# Salmo salar LOC100136539 Glycerol-3-phosphate dehydrogenase

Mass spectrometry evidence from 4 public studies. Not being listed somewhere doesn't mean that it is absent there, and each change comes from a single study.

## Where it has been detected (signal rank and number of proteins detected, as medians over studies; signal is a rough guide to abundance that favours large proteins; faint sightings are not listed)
- foodcrust: rank 19 of 190 (1 study)
- medulla oblongata: rank 1000 of 9100 (1 study)
- blood serum: rank 260 of 440 (1 study)
- blood plasma: rank 260 of 370 (1 study)
- optic tectum: rank 1400 of 9400 (1 study)
- cerebellum: rank 1500 of 9300 (1 study)
- telencephalon: rank 2600 of 9700 (1 study)
- pituitary gland: rank 4700 of 9400 (1 study)